Title: Macaca fascicularis Solute carrier family 25 member 11 (SLC25A11)

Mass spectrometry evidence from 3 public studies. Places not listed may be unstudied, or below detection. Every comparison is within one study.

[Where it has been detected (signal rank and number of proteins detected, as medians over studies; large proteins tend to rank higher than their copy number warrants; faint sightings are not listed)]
- spinal cord [no. 240 of 5200 (1 study)]
- cerebral cortex [no. 270 of 5300 (1 study)]
- sperm [no. 520 of 1500 (1 study)]

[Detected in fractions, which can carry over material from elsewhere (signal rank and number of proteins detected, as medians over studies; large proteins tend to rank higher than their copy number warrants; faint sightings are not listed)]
- cerebral cortex, synaptosomes [no. 610 of 7900 (1 study)]